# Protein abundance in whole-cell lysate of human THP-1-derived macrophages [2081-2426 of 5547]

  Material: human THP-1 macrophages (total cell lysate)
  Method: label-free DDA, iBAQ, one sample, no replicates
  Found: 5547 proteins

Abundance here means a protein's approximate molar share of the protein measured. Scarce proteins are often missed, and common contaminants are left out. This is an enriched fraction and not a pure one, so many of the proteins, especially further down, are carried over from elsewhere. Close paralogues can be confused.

gene	share (ppm)	known location
HGH1	37	
YIPF4	37	Golgi
PIH1D1	37	nucleus
NDUFA2	37	mitochondrion
SYNJ2BP	37	mitochondrion
PRCP	37	lysosome
ENG	37	cell membrane
NAT1	37	cytoplasm
PTPN11	37	cytoplasm and nucleus
TPR	37	nucleus and nuclear pore complex
CUL1	37	
KYAT3	37	
MRPL15	37	mitochondrion
GGPS1	37	cytoplasm and perinuclear region
SEC62	37	endoplasmic reticulum
SQLE	37	microsome membrane and endoplasmic reticulum
GLMN	37	
UBE2D1	37	cytoplasm
CD109	37	cell membrane
PXN	37	cytoplasm and cytoskeleton
RUBCNL	37	cytoplasmic vesicle and autophagosome membrane
SUPT4H1	37	nucleus
TIAL1	37	nucleus and cytoplasm
ACOX1	37	peroxisome
SMARCE1	37	nucleus
PRKRA	37	cytoplasm and perinuclear region
PTBP3	37	
PNN	37	nucleus and cell junction
SIL1	37	endoplasmic reticulum
TXNRD2	37	mitochondrion
SF3B4	37	nucleus
LNPEP	37	cell membrane and secreted
WDFY1	36	early endosome
MRPL13	36	mitochondrion
MVD	36	cytoplasm
RABGGTB	36	
DPAGT1	36	endoplasmic reticulum
LZIC	36	
KPNA3	36	cytoplasm and nucleus
TGFB1	36	secreted and extracellular space
NPM3	36	nucleus and nucleolus
NOLC1	36	nucleus and nucleolus
FMNL2	36	cytoplasm
TUBA1C	36	cytoplasm and cytoskeleton
SCD	36	endoplasmic reticulum
SMC1A	36	nucleus and chromosome
RBM17	36	nucleus
F6TLX2	36	
BRCC3	36	nucleus and cytoplasm
CARM1	36	nucleus and cytoplasm
NOP9	36	
UQCC1	36	mitochondrion and cytoplasmic vesicle
U2SURP	36	nucleus
PUDP	36	
OGFR	36	cytoplasm and nucleus
GNAS	36	cell membrane
FADS2	36	endoplasmic reticulum
ENOPH1	35	cytoplasm and nucleus
MTSS1	35	cytoplasm and cytoskeleton
ALDH18A1	35	mitochondrion
VPS4A	35	late endosome membrane and midbody
RBM47	35	nucleus and cytoplasm
DHRS7	35	endoplasmic reticulum
FERMT2	35	cytoplasm and cell cortex
SCAMP1	35	Golgi and recycling endosome membrane
SLC35B2	35	Golgi
PTPA	35	cytoplasm and nucleus
TMEM192	35	lysosome and late endosome
DOK3	35	cytoplasm and cell membrane
ITGB7	35	cell membrane
IPO4	35	cytoplasm and nucleus
APIP	35	cytoplasm
ANO6	35	cell membrane
EIF2B5	35	cytoplasm and cytosol
ZPR1	35	nucleus and nucleolus
SART1	35	nucleus
RAE1	35	cytoplasm and nucleus
IQGAP2	35	
ELOVL5/KLHL33	35	endoplasmic reticulum and cell projection
DDX27	35	nucleus and nucleolus
SYVN1	35	endoplasmic reticulum
PRPF38A	35	nucleus
UBA3	35	
PPP6R1	35	cytoplasm
RMI2	35	nucleus
RBM12	35	nucleus
NT5C2	35	cytoplasm and cytosol
VKORC1L1	35	endoplasmic reticulum
PRMT3	34	cytoplasm and cytosol
GMPPA	34	cytoplasm
BLOC1S2	34	cytoplasm and cytoskeleton
CHCHD4	34	mitochondrion
CKAP5	34	cytoplasm and cytoskeleton
LCP2	34	cytoplasm
BCCIP	34	nucleus and cytoplasm
MRI1	34	nucleus and cytoplasm
CRABP1	34	cytoplasm
SLC37A2	34	endoplasmic reticulum
MRPL45	34	mitochondrion
DIS3	34	cytoplasm and nucleus
ARRDC1	34	cell membrane
EXOSC3	34	cytoplasm and nucleus
PLCG2	34	membrane raft
NIF3L1	34	cytoplasm and nucleus
FKBP5	34	cytoplasm and nucleus
NFKB2	34	nucleus and cytoplasm
GIT1	34	cytoplasm and synapse
DAP3	34	mitochondrion
SYK	34	cell membrane and cytoplasm
NCF4	34	cytoplasm and cytosol
CHMP4A	34	
TAX1BP3	34	cytoplasm and nucleus
LSM7	34	nucleus
NRBP1	34	cytoplasm and cell cortex
ACIN1	34	nucleus and nucleoplasm
HIKESHI	34	cytoplasm and cytosol
STAT6	34	cytoplasm and nucleus
PCCB	33	mitochondrion
OSBP	33	cytoplasm and cytosol
NSDHL	33	endoplasmic reticulum and lipid droplet
HDHD5	33	
CELF2	33	nucleus and cytoplasm
SRA1	33	nucleus and cytoplasm
RAB4A	33	membrane and cytoplasm
MAPRE2	33	cytoplasm and cytoskeleton
SLC2A5	33	apical cell membrane and cell membrane
NUP155	33	nucleus and nuclear pore complex
RWDD4	33	
TRAPPC1	33	Golgi and endoplasmic reticulum
INPPL1	33	cytoplasm and cytosol
EXOSC4	33	cytoplasm and nucleus
MAP1LC3B/MAP1LC3B2/MAP1LC3A	33	cytoplasmic vesicle and autophagosome membrane
GLG1	33	Golgi and cytoplasm
PPIC	33	cytoplasm
MRPS18B	33	mitochondrion
PITPNA	33	cytoplasm and nucleus
UBE2L6	33	
PC	33	mitochondrion
PIK3R4	33	late endosome and cytoplasmic vesicle
SLC2A1	33	cell membrane and melanosome
TBL3	33	nucleus and nucleolus
MRPS27	33	cytoplasm and mitochondrion
TARS2	33	mitochondrion
SH3GLB2	33	cytoplasm
TESK2	32	nucleus
YTHDF3	32	cytoplasm and cytosol
MYBBP1A	32	cytoplasm and nucleus
SLC27A1	32	cell membrane and endomembrane system
SDF2	32	secreted
MRPL16	32	mitochondrion
SELENOT	32	endoplasmic reticulum
DDX18	32	nucleus and nucleolus
C8orf33	32	
SEC23IP	32	cytoplasmic vesicle and copii-coated vesicle membrane
TM9SF4	32	membrane and Golgi
GMIP	32	
PDCD4	32	nucleus and cytoplasm
SERPINE2	32	secreted and extracellular space
NDUFB8	32	mitochondrion
BAG6	32	cytoplasm and cytosol
TMEM87B	32	Golgi
VTI1B	32	early endosome membrane and late endosome membrane
INPP1	32	
PTK2B	32	cytoplasm and perinuclear region
WDR5	32	nucleus
FAM120A	32	cytoplasm and cell membrane
HDAC1	32	nucleus
MRPL4	32	mitochondrion
RNASEH2A	32	nucleus
CAD	32	cytoplasm and nucleus
SYAP1	32	cytoplasm and perinuclear region
AGO2	32	cytoplasm and p-body
CD33	32	cell membrane and peroxisome
BCAT2	32	mitochondrion
CNOT9	32	nucleus and cytoplasm
BCL2L13	32	mitochondrion and nucleus
NDRG1	31	cytoplasm and cytosol
RNASEH2C	31	nucleus
NOC2L	31	nucleus and nucleoplasm
NCAM1	31	cell membrane and secreted
MEMO1	31	
LSM1	31	cytoplasm and p-body
NUMB	31	cell membrane and endosome membrane
GLMP	31	lysosome
IL18	31	cytoplasm and cytosol
HCFC1	31	cytoplasm and nucleus
PPP1R2/PPP1R2B	31	
MX2	31	cytoplasm and nucleus
PCYT2	31	
THOC6	31	nucleus
RAB11FIP1	31	recycling endosome and cytoplasmic vesicle
PTCD3	31	mitochondrion
EXOSC6	31	cytoplasm and nucleus
TAOK3	31	cytoplasm and cell membrane
CCAR1	31	cytoplasm and perinuclear region
NDUFS1	31	mitochondrion
OTULIN	31	cytoplasm
ISCU	31	mitochondrion and cytoplasm
RAB7B	31	late endosome and lysosome
EIF2B3	31	cytoplasm and cytosol
WAS	31	cytoplasm and cytoskeleton
GYS1	31	
STING1	31	endoplasmic reticulum and cytoplasm
NDUFB11	31	mitochondrion
CLPTM1	31	membrane
HNRNPLL	30	
PGGT1B	30	
TMEM160	30	mitochondrion
DBT	30	mitochondrion
DEGS1	30	mitochondrion and endoplasmic reticulum
MRPS30	30	mitochondrion
RP2	30	cell membrane and cell projection
EPS15L1	30	cell membrane and nucleus
APPL1	30	early endosome membrane and nucleus
PPM1F	30	
HMGN3	30	nucleus
UBE2J1	30	endoplasmic reticulum
AGTRAP	30	endoplasmic reticulum and Golgi
RPAP3	30	
TUBB1	30	cytoplasm and cytoskeleton
SUPT5H	30	nucleus
GDF15	30	secreted
CRYZ	30	cytoplasm
NAE1	30	cell membrane
UNC93B1	30	endoplasmic reticulum and endosome
TOP2A	30	cytoplasm and nucleus
TMEM184C	30	membrane
ZC3H15	30	cytoplasm and nucleus
MMGT1	30	endoplasmic reticulum and Golgi
RAB3GAP1	30	cytoplasm and endoplasmic reticulum
MRPL28	30	mitochondrion
MGAT1	30	Golgi and cytoplasm
CD58	30	cell membrane
GCLM	30	
PDE12	30	mitochondrion
MYOF	30	cell membrane and nucleus
PDHX	30	mitochondrion
CUL4B	30	cytoplasm and nucleus
TOM1L1	30	Golgi and endosome membrane
SEPHS1	30	cell membrane and nucleus
TRAPPC2B/TRAPPC2	30	nucleus and cytoplasm
HUWE1	30	cytoplasm and nucleus
ECM1	30	secreted and extracellular space
MRPL18	30	mitochondrion
CXorf38	30	
ARSA	30	endoplasmic reticulum and lysosome
AGO1/AGO3/AGO4	30	cytoplasm and p-body
NDUFS4	30	mitochondrion
COMMD7	30	cytoplasmic vesicle
REXO2	29	mitochondrion and cytoplasm
TMPPE	29	membrane
PRKCD	29	cytoplasm and perinuclear region
AARS2	29	mitochondrion
PIN4	29	nucleus and nucleolus
POLR2G	29	nucleus
SCLY	29	cytoplasm and cytosol
PDLIM1	29	cytoplasm and cytoskeleton
RIDA	29	cytoplasm and nucleus
SPPL2A	29	late endosome membrane and lysosome
NDUFB6	29	mitochondrion
ZNG1A/ZNG1B/ZNG1E/…	29	nucleus
RAVER1	29	nucleus and cytoplasm
NSFL1C	29	nucleus and Golgi
WDR36	29	nucleus and nucleolus
BNIP1	29	endoplasmic reticulum and mitochondrion
TUBA1A/TUBA3D/TUBA3C/…	29	cytoplasm and cytoskeleton
SRRM1	29	nucleus
PIGU	29	endoplasmic reticulum
FAF1	29	nucleus
PRKAA1	29	cytoplasm and nucleus
RSL24D1	29	nucleus and nucleolus
GTPBP1	29	cytoplasm
SLC38A7	29	lysosome and cell projection
TRA2A	29	nucleus
ABCF1	29	cytoplasm and nucleus
ADGRE5	29	cell membrane and secreted
MRPL38	29	mitochondrion
YIF1A	28	endoplasmic reticulum and Golgi
GNAQ	28	cell membrane and Golgi
NUB1	28	nucleus
RING1	28	nucleus
PPP1R18	28	cytoplasm and cytoskeleton
STX3	28	apical cell membrane and nucleus
EMC2	28	endoplasmic reticulum
EI24	28	nucleus and cytoplasm
SPTBN1	28	cytoplasm and cytoskeleton
MRPL17	28	mitochondrion
EMC3	28	endoplasmic reticulum
NHERF1	28	cytoplasm and apical cell membrane
TPRKB	28	cytoplasm and cytosol
UBE2A	28	late endosome and lysosome
NAPG	28	membrane and Golgi
DNMT1	28	nucleus
DENND4B	28	Golgi
VPS26B	28	cytoplasm and membrane
VPS36	28	cytoplasm and endosome
MT1X/MT2A/MT1G	28	
PIGT	28	endoplasmic reticulum
GRIPAP1	28	early endosome membrane and recycling endosome membrane
LSM12	28	cytoplasm
HGSNAT	28	lysosome
MRPS2	28	mitochondrion
GAK	28	cytoplasm and perinuclear region
CASP8	28	cytoplasm and nucleus
CBL	28	cytoplasm and cell membrane
TBXAS1	28	endoplasmic reticulum
ATE1	28	nucleus and cytoplasm
LRCH4	28	cell membrane
SMIM7	28	membrane
SLC39A7	28	endoplasmic reticulum and Golgi
PLEKHF1	28	nucleus and cytoplasm
TXLNA	28	
MMS19	28	nucleus and cytoplasm
ADAM17	28	cell membrane
GSPT2	28	cytoplasm
BCKDK	28	mitochondrion
RBKS	28	cytoplasm and nucleus
COX7A2L	28	mitochondrion
IFI35	28	cytoplasm and nucleus
UBE2R2	28	
PEX14	28	peroxisome
AASDHPPT	28	cytoplasm and cytosol
LRRC57	27	membrane
SEPTIN8	27	cytoplasm and cytoskeleton
GAPVD1	27	membrane and endosome
TIMMDC1	27	mitochondrion
CFAP20	27	nucleus and cytoplasm
EPN1	27	cytoplasm and cell membrane
PSMG2	27	nucleus
SEPTIN6	27	cytoplasm and cytoskeleton
UBE2Q1	27	nucleus and cell projection
IKBIP	27	endoplasmic reticulum
EIPR1	27	Golgi
TCOF1	27	nucleus and nucleolus
BRI3BP	27	mitochondrion
ATXN3	27	
POLR2B	27	nucleus
CTSH	27	lysosome
ANKMY2	27	cell projection and cilium
MACROH2A2	27	nucleus and chromosome
DYNC1LI2	27	cytoplasm and cytoskeleton
SIRT2	27	nucleus and cytoplasm
CLEC11A	27	cytoplasm and secreted
NDUFA9	27	mitochondrion
TTC9C	27	
ARHGAP25	27	